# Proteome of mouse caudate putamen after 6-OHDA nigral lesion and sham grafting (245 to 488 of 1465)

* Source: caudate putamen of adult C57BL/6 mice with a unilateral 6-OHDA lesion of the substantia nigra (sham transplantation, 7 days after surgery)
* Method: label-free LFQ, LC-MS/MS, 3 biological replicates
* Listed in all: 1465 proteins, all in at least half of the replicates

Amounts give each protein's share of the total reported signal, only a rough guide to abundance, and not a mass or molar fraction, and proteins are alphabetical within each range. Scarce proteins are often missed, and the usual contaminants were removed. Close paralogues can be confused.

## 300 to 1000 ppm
AP2-associated protein kinase 1 (Aak1); ATP-citrate synthase (Acly); Long-chain-fatty-acid--CoA ligase 6 (Acsl6); Alpha-actinin-2 (Actn2); Actin-related protein 2 (Actr2); Adenylate cyclase type 5 (Adcy5); Alpha-adducin (Add1); Beta-adducin (Add2); Adenosylhomocysteinase (Ahcy); S-adenosylhomocysteine hydrolase-like protein 1 (Ahcyl1); Adenylate kinase isoenzyme 1 (Ak1); Aldo-keto reductase family 1 member A1 (Akr1a1); Cytosolic 10-formyltetrahydrofolate dehydrogenase (Aldh1l1); Aldehyde dehydrogenase, mitochondrial (Aldh2); Succinate-semialdehyde dehydrogenase, mitochondrial (Aldh5a1).
Annexin A5 (Anxa5); Annexin A6 (Anxa6); AP-1 complex subunit beta-1 (Ap1b1); Apolipoprotein E (Apoe); Actin-related protein 2/3 complex subunit 1A (Arpc1a); Actin-related protein 2/3 complex subunit 4 (Arpc4); Isoaspartyl peptidase/L-asparaginase (Asrgl1); Sodium/potassium-transporting ATPase subunit beta-2 (Atp1b2); ATP synthase F(0) complex subunit e, mitochondrial (Atp5me); ATP synthase F(0) complex subunit f, mitochondrial (Atp5mf); ATP synthase F(0) complex subunit g, mitochondrial (Atp5mg); ATP synthase peripheral stalk subunit b, mitochondrial (Atp5pb); V-type proton ATPase subunit C 1 (Atp6v1c1); V-type proton ATPase subunit D (Atp6v1d); BAR/IMD domain-containing adapter protein 2 (Baiap2).
Protein bassoon (Bsn); Cell adhesion molecule 2 (Cadm2); Cell adhesion molecule 3 (Cadm3); Calcium-dependent secretion activator 1 (Cadps); Calbindin (Calb1); Calretinin (Calb2); Calreticulin (Calr); Calnexin (Canx); F-actin-capping protein subunit beta (Capzb); Carbonyl reductase [NADPH] 1 (Cbr1); Carbonyl reductase [NADPH] 3 (Cbr3); T-complex protein 1 subunit beta (Cct2); T-complex protein 1 subunit gamma (Cct3); T-complex protein 1 subunit epsilon (Cct5); T-complex protein 1 subunit zeta (Cct6a).
T-complex protein 1 subunit theta (Cct8); CDGSH iron-sulfur domain-containing protein 1 (Cisd1); Contactin-associated protein 1 (Cntnap1); Coronin-1A (Coro1a); Cytochrome c oxidase subunit 6C (Cox6c); Cytochrome c oxidase subunit 7A2, mitochondrial (Cox7a2); Complexin-2 (Cplx2); Cysteine and glycine-rich protein 1 (Csrp1); C-terminal-binding protein 1 (Ctbp1); Cytochrome b5 type B (Cyb5b); Cytochrome c1, heme protein, mitochondrial (Cyc1); Cytoplasmic FMR1-interacting protein 2 (Cyfip2); CYFIP-related Rac1 interactor B (Cyrib); Acyl-CoA-binding protein (Dbi); Drebrin (Dbn1).
Dynactin subunit 2 (Dctn2); N(G),N(G)-dimethylarginine dimethylaminohydrolase 1 (Ddah1); Disks large homolog 4 (Dlg4); Dihydrolipoyllysine-residue succinyltransferase component of 2-oxoglutarate dehydrogenase complex, mitochondrial (Dlst); DmX-like protein 2 (Dmxl2); DnaJ homolog subfamily C member 5 (Dnajc5); Dynamin-3 (Dnm3); A-type potassium channel modulatory protein DPP6 (Dpp6); Dihydropyrimidinase-related protein 3 (Dpysl3); Dihydropyrimidinase-related protein 5 (Dpysl5); Destrin (Dstn); Elongation factor 1-alpha 2 (Eef1a2); Fatty acid-binding protein, heart (Fabp3); Fatty acid-binding protein 5 (Fabp5); Fatty acid synthase (Fasn).
Fumarate hydratase, mitochondrial (Fh); Glutaminase kidney isoform, mitochondrial (Gls); GMP reductase 1 (Gmpr); Guanine nucleotide-binding protein G(q) subunit alpha (Gnaq); Guanine nucleotide-binding protein G(z) subunit alpha (Gnaz); Guanine nucleotide-binding protein G(I)/G(S)/G(O) subunit gamma-2 (Gng2); Guanine nucleotide-binding protein G(I)/G(S)/G(O) subunit gamma-7 (Gng7); Glycerol-3-phosphate dehydrogenase, mitochondrial (Gpd2); Glutathione S-transferase Mu 5 (Gstm5); Histone H3.3 (H3-3a/H3-5/H3c2/…); Adenosine 5'-monophosphoramidase HINT1 (Hint1); Heterogeneous nuclear ribonucleoprotein A3 (Hnrnpa3); Heterogeneous nuclear ribonucleoprotein U (Hnrnpu); Hippocalcin-like protein 4 (Hpcal4); Hypoxanthine-guanine phosphoribosyltransferase (Hprt1).
GTPase HRas (Hras); Heat shock 70 kDa protein 4L (Hspa4l); Endoplasmic reticulum chaperone BiP (Hspa5); Heat shock protein 105 kDa (Hsph1); Immunoglobulin superfamily member 8 (Igsf8); Importin subunit beta-1 (Kpnb1); Mitochondrial proton/calcium exchanger protein (Letm1); Limbic system-associated membrane protein (Lsamp); Myelin-associated glycoprotein (Mag); Dual specificity mitogen-activated protein kinase kinase 1 (Map2k1); Mitogen-activated protein kinase 1 (Mapk1); Mitochondrial carrier homolog 2 (Mtch2); Myosin regulatory light chain 12B (Myl12b/Myl9); Unconventional myosin-Va (Myo5a); Alpha-soluble NSF attachment protein (Napa).
Gamma-soluble NSF attachment protein (Napg); Nck-associated protein 1 (Nckap1); NADH dehydrogenase [ubiquinone] 1 alpha subcomplex subunit 10, mitochondrial (Ndufa10); NADH dehydrogenase [ubiquinone] 1 alpha subcomplex subunit 9, mitochondrial (Ndufa9); NADH dehydrogenase [ubiquinone] 1 beta subcomplex subunit 10 (Ndufb10); NADH dehydrogenase [ubiquinone] iron-sulfur protein 2, mitochondrial (Ndufs2); NADH dehydrogenase [ubiquinone] iron-sulfur protein 3, mitochondrial (Ndufs3); NADH dehydrogenase [ubiquinone] flavoprotein 2, mitochondrial (Ndufv2); Neurofilament heavy polypeptide (Nefh); Nucleophosmin (Npm1); Neuroplastin (Nptn); Neurogranin (Nrgn); Neurotrimin (Ntm); Dynamin-like GTPase OPA1, mitochondrial (Opa1); Ubiquitin thioesterase OTUB1 (Otub1).
Succinyl-CoA:3-ketoacid coenzyme A transferase 1, mitochondrial (Oxct1); Oxidation resistance protein 1 (Oxr1); Platelet-activating factor acetylhydrolase IB subunit beta (Pafah1b1); Paralemmin-1 (Palm); Parkinson disease protein 7 homolog (Park7); Pyruvate carboxylase, mitochondrial (Pc); cGMP-dependent 3',5'-cyclic phosphodiesterase (Pde2a); Pyridoxal kinase (Pdxk); ATP-dependent 6-phosphofructokinase, liver type (Pfkl); Profilin-1 (Pfn1); Profilin-2 (Pfn2); Phosphoglucomutase-1 (Pgm1); Prohibitin-2 (Phb2); PHD finger protein 24 (Phf24); D-3-phosphoglycerate dehydrogenase (Phgdh).
Plectin (Plec); Serine/threonine-protein phosphatase PP1-beta catalytic subunit (Ppp1cb); Protein phosphatase 1 regulatory subunit 7 (Ppp1r7); Serine/threonine-protein phosphatase 2A catalytic subunit alpha isoform (Ppp2ca); Thioredoxin-dependent peroxide reductase, mitochondrial (Prdx3); cAMP-dependent protein kinase catalytic subunit beta (Prkacb); Protein kinase C beta type (Prkcb); Proline-rich transmembrane protein 2 (Prrt2); Prosaposin (Psap); Prostaglandin E synthase 3 (Ptges3); Transcriptional activator protein Pur-alpha (Pura); Ras-related protein Rab-11B (Rab11b/Rab11a); Ras-related protein Rab-14 (Rab14); Ras-related protein Rab-1B (Rab1b); Ras-related protein Rab-2A (Rab2a).
Ras-related protein Rab-5A (Rab5a); Ras-related protein Rab-7a (Rab7a); GTP-binding nuclear protein Ran (Ran); Ras-related protein Rap-1b (Rap1b); Transforming protein RhoA (Rhoa); Rho-related GTP-binding protein RhoB (Rhob); Rho-related GTP-binding protein RhoG (Rhog); Large ribosomal subunit protein P2 (Rplp2); Secernin-1 (Scrn1); Succinate dehydrogenase [ubiquinone] iron-sulfur subunit, mitochondrial (Sdhb); Septin-11 (Septin11); Neuronal-specific septin-3 (Septin3); Septin-5 (Septin5); Septin-8 (Septin8); Sideroflexin-5 (Sfxn5).
Tyrosine-protein phosphatase non-receptor type substrate 1 (Sirpa); S-phase kinase-associated protein 1 (Skp1); Solute carrier family 12 member 5 (Slc12a5); Vesicular glutamate transporter 1 (Slc17a7); Mitochondrial glutamate carrier 1 (Slc25a22); Solute carrier family 2, facilitated glucose transporter member 3 (Slc2a3); Amino acid transporter heavy chain SLC3A2 (Slc3a2); Sodium- and chloride-dependent GABA transporter 1 (Slc6a1); Sphingomyelin phosphodiesterase 3 (Smpd3); Beta-synuclein (Sncb); Superoxide dismutase [Mn], mitochondrial (Sod2); Stathmin (Stmn1); Succinate--CoA ligase [ADP/GDP-forming] subunit alpha, mitochondrial (Suclg1); Synaptic vesicle glycoprotein 2A (Sv2a); Synaptogyrin-1 (Syngr1).
Transgelin-3 (Tagln3); Tropomyosin alpha-3 chain (Tpm3); Tubulin beta-6 chain (Tubb6); Elongation factor Tu, mitochondrial (Tufm); Ubiquitin-conjugating enzyme E2 N (Ube2n); Cytochrome b-c1 complex subunit 9 (Uqcr10); Cytochrome b-c1 complex subunit 7 (Uqcrb); Cytochrome b-c1 complex subunit Rieske, mitochondrial (Uqcrfs1); Cytochrome b-c1 complex subunit 6, mitochondrial (Uqcrh); Ubiquitin carboxyl-terminal hydrolase 5 (Usp5); Synaptic vesicle membrane protein VAT-1 homolog-like (Vat1l); Vacuolar protein sorting-associated protein 35 (Vps35).

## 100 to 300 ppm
CD166 antigen (Alcam); AP-2 complex subunit sigma (Ap2s1); Actin-related protein 2/3 complex subunit 2 (Arpc2); ATP synthase F(0) complex subunit k, mitochondrial (Atp5mk); Adenylyl cyclase-associated protein 2 (Cap2); T-complex protein 1 subunit delta (Cct4); T-complex protein 1 subunit eta (Cct7); Leukocyte surface antigen CD47 (Cd47); Cell division control protein 42 homolog (Cdc42); Coactosin-like protein (Cotl1); Elongation factor 1-gamma (Eef1g); EF-hand domain-containing protein D2 (Efhd2); Eukaryotic initiation factor 4A-I (Eif4a1).
Band 4.1-like protein 2 (Epb41l2); Ephrin type-A receptor 4 (Epha4); S-formylglutathione hydrolase (Esd); Neuromodulin (Gap43); Glutamine amidotransferase-like class 1 domain-containing protein 3, mitochondrial (Gatd3); Trifunctional enzyme subunit alpha, mitochondrial (Hadha); Heterogeneous nuclear ribonucleoprotein D0 (Hnrnpd); Heterogeneous nuclear ribonucleoprotein H (Hnrnph1); Heterogeneous nuclear ribonucleoprotein L (Hnrnpl); Endoplasmin (Hsp90b1); Glutathione S-transferase LANCL1 (Lancl1); LanC-like protein 2 (Lancl2); Leucine-rich glioma-inactivated protein 1 (Lgi1).
Matrin-3 (Matr3); Cytochrome c oxidase subunit 1 (Mtco1); Neurocalcin-delta (Ncald); NADH dehydrogenase [ubiquinone] 1 alpha subcomplex subunit 8 (Ndufa8); NADH dehydrogenase [ubiquinone] iron-sulfur protein 6, mitochondrial (Ndufs6); NADH dehydrogenase [ubiquinone] iron-sulfur protein 8, mitochondrial (Ndufs8); Neuronal growth regulator 1 (Negr1); Protein NipSnap homolog 1 (Nipsnap1); NSFL1 cofactor p47 (Nsfl1c); Poly(rC)-binding protein 1 (Pcbp1); Astrocytic phosphoprotein PEA-15 (Pea15); Membrane-associated progesterone receptor component 1 (Pgrmc1); Prohibitin 1 (Phb1).
Phosphatidylinositol transfer protein alpha isoform (Pitpna); Serine/threonine-protein phosphatase 2A 55 kDa regulatory subunit B alpha isoform (Ppp2r2a); Phosphoserine aminotransferase (Psat1); Receptor-type tyrosine-protein phosphatase zeta (Ptprz1); Ras-related protein Rab-4A (Rab4a); Ras-related protein Ral-A (Rala); Endophilin-B2 (Sh3glb2); Hsc70-interacting protein (St13); Ras/Rap GTPase-activating protein SynGAP (Syngap1); Transaldolase (Taldo1); Serotransferrin (Tf); Versican core protein (Vcan); Vimentin (Vim).